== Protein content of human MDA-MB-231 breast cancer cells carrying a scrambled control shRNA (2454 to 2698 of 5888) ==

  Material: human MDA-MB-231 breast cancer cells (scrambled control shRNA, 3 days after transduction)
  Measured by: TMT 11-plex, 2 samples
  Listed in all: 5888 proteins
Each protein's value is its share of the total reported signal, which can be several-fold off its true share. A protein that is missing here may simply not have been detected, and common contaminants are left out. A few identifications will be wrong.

LIG1 (DNA ligase 1): 81 ppm; CAPS (Calcyphosin): 81 ppm; OCRL (Inositol polyphosphate 5-phosphatase OCRL): 81 ppm; APOOL (MICOS complex subunit MIC27): 81 ppm; PRPSAP2 (Phosphoribosyl pyrophosphate synthase-associated protein 2): 81 ppm; AMPD2 (AMP deaminase 2): 81 ppm; DKK1 (Dickkopf-related protein 1): 81 ppm; MRPL53 (Large ribosomal subunit protein mL53): 80 ppm; ECHDC1 (Ethylmalonyl-CoA decarboxylase): 80 ppm; POGLUT3 (Protein O-glucosyltransferase 3): 80 ppm; NCBP2 (Nuclear cap-binding protein subunit 2): 80 ppm; RSF1 (Remodeling and spacing factor 1): 80 ppm; RFC3 (Replication factor C subunit 3): 80 ppm.
AKT1 (RAC-alpha serine/threonine-protein kinase): 80 ppm; MTX2 (Metaxin-2): 80 ppm; ISY1 (Pre-mRNA-splicing factor ISY1 homolog): 80 ppm; NDUFA8 (NADH dehydrogenase [ubiquinone] 1 alpha subcomplex subunit 8): 80 ppm; CD2BP2 (CD2 antigen cytoplasmic tail-binding protein 2): 80 ppm; ASPSCR1 (Tether containing UBX domain for GLUT4): 80 ppm; AKR1C3 (Aldo-keto reductase family 1 member C3): 80 ppm; DIABLO (Diablo IAP-binding mitochondrial protein): 80 ppm; DBI (Acyl-CoA-binding protein): 80 ppm; MED1 (Mediator of RNA polymerase II transcription subunit 1): 80 ppm; CDK4 (Cyclin-dependent kinase 4): 80 ppm; RPRD2 (Regulation of nuclear pre-mRNA domain-containing protein 2): 80 ppm; RNPS1 (RNA-binding protein with serine-rich domain 1): 80 ppm.
SCAF4 (SR-related and CTD-associated factor 4): 79 ppm; NOTCH2 (Neurogenic locus notch homolog protein 2): 79 ppm; NDUFA6 (NADH dehydrogenase [ubiquinone] 1 alpha subcomplex subunit 6): 79 ppm; EMC1 (ER membrane protein complex subunit 1): 79 ppm; TIA1 (Cytotoxic granule associated RNA binding protein TIA1): 79 ppm; ZC3HC1 (Zinc finger C3HC-type protein 1): 79 ppm; ATP6V1D (V-type proton ATPase subunit D): 79 ppm; LAS1L (Ribosomal biogenesis protein LAS1L): 79 ppm; RBM19 (Probable RNA-binding protein 19): 79 ppm; PLAU (Urokinase-type plasminogen activator): 79 ppm; RFTN1 (Raftlin): 79 ppm; MTAP (S-methyl-5'-thioadenosine phosphorylase): 79 ppm; PLXNA1 (Plexin-A1): 79 ppm.
SRSF6 (Serine/arginine-rich splicing factor 6): 79 ppm; XRCC4 (DNA repair protein XRCC4): 79 ppm; TGFB1I1 (Transforming growth factor beta-1-induced transcript 1 protein): 79 ppm; AGFG2 (Arf-GAP domain and FG repeat-containing protein 2): 79 ppm; VPS36 (Vacuolar protein-sorting-associated protein 36): 78 ppm; ATE1 (Arginyl-tRNA--protein transferase 1): 78 ppm; SHCBP1 (SHC SH2 domain-binding protein 1): 78 ppm; RPA3 (Replication protein A 14 kDa subunit): 78 ppm; DCXR (L-xylulose reductase): 78 ppm; EPCAM (Epithelial cell adhesion molecule): 78 ppm; YTHDC1 (YTH domain-containing protein 1): 78 ppm; LAMB1 (Laminin subunit beta-1): 78 ppm; PAAF1 (Proteasomal ATPase-associated factor 1): 78 ppm.
TJAP1 (Tight junction-associated protein 1): 78 ppm; PTGR1 (Prostaglandin reductase 1): 78 ppm; DNAJC2 (DnaJ homolog subfamily C member 2): 78 ppm; ALDH3A2 (Aldehyde dehydrogenase family 3 member A2): 78 ppm; KIF20A (Kinesin-like protein KIF20A): 78 ppm; BOLA2 (BolA-like protein 2): 78 ppm; BCAT2 (Branched-chain-amino-acid aminotransferase, mitochondrial): 78 ppm; DNAJC10 (DnaJ homolog subfamily C member 10): 78 ppm; BIN3 (Bridging integrator 3): 78 ppm; WIZ (Protein Wiz): 78 ppm; C11orf98 (Uncharacterized protein C11orf98): 78 ppm; ZFP91 (E3 ubiquitin-protein ligase ZFP91): 78 ppm; NCCRP1 (F-box only protein 50): 78 ppm.
EXOSC9 (Exosome complex component RRP45): 77 ppm; IRF2BPL (Probable E3 ubiquitin-protein ligase IRF2BPL): 77 ppm; UROD (Uroporphyrinogen decarboxylase): 77 ppm; INCENP (Inner centromere protein): 77 ppm; ADD3 (Gamma-adducin): 77 ppm; NMD3 (60S ribosomal export protein NMD3): 77 ppm; ACOT13 (Acyl-coenzyme A thioesterase 13): 77 ppm; NELFB (Negative elongation factor B): 77 ppm; DCPS (m7GpppX diphosphatase): 77 ppm; SNCG (Gamma-synuclein): 77 ppm; UBQLN1 (Ubiquilin-1): 77 ppm; LIMD1 (LIM domain-containing protein 1): 77 ppm; FNDC3B (Fibronectin type III domain-containing protein 3B): 77 ppm.
EMC8 (ER membrane protein complex subunit 8): 77 ppm; TATDN1 (Deoxyribonuclease TATDN1): 77 ppm; MYD88 (Myeloid differentiation primary response protein MyD88): 77 ppm; GAA (Lysosomal alpha-glucosidase): 77 ppm; RHOG (Rho-related GTP-binding protein RhoG): 77 ppm; WBP2 (WW domain-binding protein 2): 77 ppm; TAX1BP1 (Tax1-binding protein 1): 77 ppm; RPS29 (Small ribosomal subunit protein uS14): 77 ppm; CWC15 (Spliceosome-associated protein CWC15 homolog): 77 ppm; COPZ1 (Coatomer subunit zeta-1): 77 ppm; TRAPPC3 (Trafficking protein particle complex subunit 3): 76 ppm; RAC1 (Ras-related C3 botulinum toxin substrate 1): 76 ppm; HDAC1 (Histone deacetylase 1): 76 ppm.
ESR1 (Estrogen receptor): 76 ppm; MORF4L2 (Mortality factor 4-like protein 2): 76 ppm; SNAP23 (Synaptosomal-associated protein 23): 76 ppm; MRPS15 (Small ribosomal subunit protein uS15m): 76 ppm; PDCD4 (Programmed cell death protein 4): 76 ppm; PCM1 (Pericentriolar material 1 protein): 76 ppm; SGPL1 (Sphingosine-1-phosphate lyase 1): 76 ppm; PDLIM2 (PDZ and LIM domain protein 2): 76 ppm; ITPRID2 (Protein ITPRID2): 76 ppm; COG4 (Conserved oligomeric Golgi complex subunit 4): 76 ppm; TMED2 (Transmembrane emp24 domain-containing protein 2): 76 ppm; TTC38 (Tetratricopeptide repeat protein 38): 76 ppm; HDGFL2 (Hepatoma-derived growth factor-related protein 2): 76 ppm.
CD9 (CD9 antigen): 76 ppm; SLC25A4 (ADP/ATP translocase 1): 75 ppm; ITCH (E3 ubiquitin-protein ligase Itchy homolog): 75 ppm; RNF2 (E3 ubiquitin-protein ligase RING2): 75 ppm; ISG15 (Ubiquitin-like protein ISG15): 75 ppm; TMX3 (Protein disulfide-isomerase TMX3): 75 ppm; TTK (Dual specificity protein kinase TTK): 75 ppm; GALNT7 (N-acetylgalactosaminyltransferase 7): 75 ppm; TP63 (Tumor protein 63): 75 ppm; PPP1R12C (Protein phosphatase 1 regulatory subunit 12C): 75 ppm; UTP18 (U3 small nucleolar RNA-associated protein 18 homolog): 75 ppm; WDR11 (WD repeat-containing protein 11): 75 ppm; NOC3L (Nucleolar complex protein 3 homolog): 75 ppm.
UBE2Q1 (Ubiquitin-conjugating enzyme E2 Q1): 75 ppm; STX12 (Syntaxin-12): 75 ppm; MYLK (Myosin light chain kinase, smooth muscle): 75 ppm; RABGAP1 (Rab GTPase-activating protein 1): 75 ppm; YTHDF2 (YTH domain-containing family protein 2): 75 ppm; FAHD2A (Oxaloacetate tautomerase FAHD2A, mitochondrial): 75 ppm; AAMDC (Mth938 domain-containing protein): 75 ppm; MYO5B (Unconventional myosin-Vb): 75 ppm; MTCH1 (Mitochondrial carrier homolog 1): 75 ppm; DARS2 (Aspartate--tRNA ligase, mitochondrial): 75 ppm; SRSF11 (Serine/arginine-rich splicing factor 11): 75 ppm; PATJ (InaD-like protein): 75 ppm; MPDZ (Multiple PDZ domain protein): 75 ppm.
BRK1 (Protein BRICK1): 75 ppm; MRPS28 (Small ribosomal subunit protein bS1m): 75 ppm; BIRC2 (Baculoviral IAP repeat-containing protein 2): 75 ppm; EOGT (EGF domain-specific O-linked N-acetylglucosamine transferase): 75 ppm; NQO1 (NAD(P)H dehydrogenase [quinone] 1): 75 ppm; ACBD3 (Golgi resident protein GCP60): 75 ppm; SHC1 (SHC-transforming protein 1): 74 ppm; PTER (N-acetyltaurine hydrolase): 74 ppm; USP39 (Ubiquitin carboxyl-terminal hydrolase 39): 74 ppm; PPP3R1 (Calcineurin subunit B type 1): 74 ppm; APIP (Methylthioribulose-1-phosphate dehydratase): 74 ppm; DLG1 (Disks large homolog 1): 74 ppm; ZMYM3 (Zinc finger MYM-type protein 3): 74 ppm.
CISD2 (CDGSH iron-sulfur domain-containing protein 2): 74 ppm; CARM1 (Histone-arginine methyltransferase CARM1): 74 ppm; ENPP1 (Ectonucleotide pyrophosphatase/phosphodiesterase family member 1): 74 ppm; MRPS16 (Small ribosomal subunit protein bS16m): 74 ppm; HELLS (Lymphoid-specific helicase): 74 ppm; CEMIP2 (Cell surface hyaluronidase CEMIP2): 74 ppm; AP2A2 (AP-2 complex subunit alpha-2): 74 ppm; RIPK2 (Receptor-interacting serine/threonine-protein kinase 2): 74 ppm; GMPPB (Mannose-1-phosphate guanylyltransferase catalytic subunit beta): 74 ppm; SH3PXD2B (SH3 and PX domain-containing protein 2B): 74 ppm; MAPK3 (Mitogen-activated protein kinase 3): 74 ppm; COG7 (Conserved oligomeric Golgi complex subunit 7): 74 ppm; ADI1 (Acireductone dioxygenase): 74 ppm.
ITSN1 (Intersectin-1): 73 ppm; TPMT (Thiopurine S-methyltransferase): 73 ppm; KCTD12 (BTB/POZ domain-containing protein KCTD12): 73 ppm; CBFB (Core-binding factor subunit beta): 73 ppm; AKR1B10 (Aldo-keto reductase family 1 member B10): 73 ppm; ELL (RNA polymerase II elongation factor ELL): 73 ppm; HYI (Putative hydroxypyruvate isomerase): 73 ppm; UBFD1 (Ubiquitin domain-containing protein UBFD1): 73 ppm; MAN2A1 (Alpha-mannosidase 2): 73 ppm; CORO1A (Coronin-1A): 73 ppm; ARFIP2 (Arfaptin-2): 73 ppm; UBXN7 (UBX domain-containing protein 7): 73 ppm; GNPNAT1 (Glucosamine 6-phosphate N-acetyltransferase): 73 ppm.
MRPL16 (Large ribosomal subunit protein uL16m): 73 ppm; WDR26 (WD repeat-containing protein 26): 73 ppm; A2ML1 (Alpha-2-macroglobulin-like protein 1): 73 ppm; PHLDB1 (Pleckstrin homology-like domain family B member 1): 73 ppm; ABLIM1 (Actin-binding LIM protein 1): 73 ppm; ZNRD2 (Protein ZNRD2): 73 ppm; GATB (Glutamyl-tRNA(Gln) amidotransferase subunit B, mitochondrial): 73 ppm; LACTB (Serine beta-lactamase-like protein LACTB, mitochondrial): 73 ppm; TFDP1 (Transcription factor Dp-1): 73 ppm; FYTTD1 (UAP56-interacting factor): 73 ppm; AKAP8 (A-kinase anchor protein 8): 73 ppm; CYB5R2 (NADH-cytochrome b5 reductase 2): 73 ppm; WRNIP1 (ATPase WRNIP1): 73 ppm.
WASH2P (WAS protein family homolog 2): 72 ppm; GLYR1 (Cytokine-like nuclear factor N-PAC): 72 ppm; ACSS2 (Acetyl-coenzyme A synthetase, cytoplasmic): 72 ppm; ACTR10 (Actin-related protein 10): 72 ppm; OSBPL8 (Oxysterol-binding protein-related protein 8): 72 ppm; TWSG1 (Twisted gastrulation protein homolog 1): 72 ppm; STK4 (Serine/threonine-protein kinase 4): 72 ppm; ZFP36L1 (mRNA decay activator protein ZFP36L1): 72 ppm; CDA (Cytidine deaminase): 72 ppm; TXNDC9 (Thioredoxin domain-containing protein 9): 72 ppm; TTC9C (Tetratricopeptide repeat protein 9C): 72 ppm; ATP1B3 (Sodium/potassium-transporting ATPase subunit beta-3): 72 ppm; NOP14 (Nucleolar protein 14): 72 ppm.
GNL3L (Guanine nucleotide-binding protein-like 3-like protein): 72 ppm; EIF4EBP1 (Eukaryotic translation initiation factor 4E-binding protein 1): 72 ppm; THOC6 (THO complex subunit 6): 72 ppm; NME7 (Nucleoside diphosphate kinase homolog 7): 72 ppm; DDI2 (Protein DDI1 homolog 2): 72 ppm; CKAP2 (Cytoskeleton-associated protein 2): 72 ppm; UBE2H (Ubiquitin-conjugating enzyme E2 H): 72 ppm; TLK2 (Serine/threonine-protein kinase tousled-like 2): 72 ppm; NIP7 (60S ribosome subunit biogenesis protein NIP7 homolog): 72 ppm; ANXA8 (Annexin A8): 71 ppm; EXOSC7 (Exosome complex component RRP42): 71 ppm; STAT5B (Signal transducer and activator of transcription 5B): 71 ppm; RRAS2 (Ras-related protein R-Ras2): 71 ppm.
SIPA1L3 (Signal-induced proliferation-associated 1-like protein 3): 71 ppm; WDFY1 (WD repeat and FYVE domain-containing protein 1): 71 ppm; UNC13D (Protein unc-13 homolog D): 71 ppm; APPL2 (DCC-interacting protein 13-beta): 71 ppm; LAMA3 (Laminin subunit alpha-3): 71 ppm; COPS8 (COP9 signalosome complex subunit 8): 71 ppm; PWP1 (Periodic tryptophan protein 1 homolog): 71 ppm; IKBKB (Inhibitor of nuclear factor kappa-B kinase subunit beta): 71 ppm; USP19 (Ubiquitin carboxyl-terminal hydrolase 19): 70 ppm; MOCOS (Molybdenum cofactor sulfurase): 70 ppm; POP1 (Ribonucleases P/MRP protein subunit POP1): 70 ppm; ANK3 (Ankyrin-3): 70 ppm; ARF6 (ADP-ribosylation factor 6): 70 ppm.
PELO (Protein pelota homolog): 70 ppm; CIP2A (Protein CIP2A): 70 ppm; TNIP1 (TNFAIP3-interacting protein 1): 70 ppm; QRICH1 (Transcriptional regulator QRICH1): 70 ppm; TSC2 (Tuberin): 70 ppm; MAP2K3 (Dual specificity mitogen-activated protein kinase kinase 3): 70 ppm; POLD3 (DNA polymerase delta subunit 3): 70 ppm; SLMAP (Sarcolemmal membrane-associated protein): 70 ppm; PRPSAP1 (Phosphoribosyl pyrophosphate synthase-associated protein 1): 70 ppm; VAV2 (Guanine nucleotide exchange factor VAV2): 70 ppm; ZNF326 (DBIRD complex subunit ZNF326): 70 ppm; AFAP1L2 (Actin filament-associated protein 1-like 2): 70 ppm; BAK1 (Bcl-2 homologous antagonist/killer): 70 ppm.
GAR1 (H/ACA ribonucleoprotein complex subunit 1): 70 ppm; LMAN2 (Vesicular integral-membrane protein VIP36): 70 ppm; STAG2 (Cohesin subunit SA-2): 69 ppm; NFS1 (Cysteine desulfurase): 69 ppm; PKP1 (Plakophilin-1): 69 ppm; BCL2L1 (Bcl-2-like protein 1): 69 ppm; NCK1 (SH2/SH3 adapter protein NCK1): 69 ppm; PDGFRA (Platelet-derived growth factor receptor alpha): 69 ppm; ABCD3 (ATP-binding cassette sub-family D member 3): 69 ppm; UBL4A (Ubiquitin-like protein 4A): 69 ppm; RPE (Ribulose-phosphate 3-epimerase): 69 ppm.